## Ribosome-recycling factor, mitochondrial (mrrf-1) in Caenorhabditis elegans

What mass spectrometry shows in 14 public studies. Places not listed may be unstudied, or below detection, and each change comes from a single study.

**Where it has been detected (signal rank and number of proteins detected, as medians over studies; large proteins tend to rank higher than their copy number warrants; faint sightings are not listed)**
* L4 larva  #2100 of 6000 (1 study)
* whole organism  #1800 of 4300 (4 studies, 1100 to 2700)
* whole animal  #2100 of 5000 (3 studies, 1300 to 3100)
* whole body  #2500 of 5300 (4 studies, 1200 to 3500)
* young adult  #3000 of 5200 (2 studies, 2800 to 3200)

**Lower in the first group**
* insoluble fraction of lysate from non-synchronized hsp-17 deletion Caenorhabditis elegans heated at 37 °C | added Sip1 vs no added chaperone | 2.3x (n=4)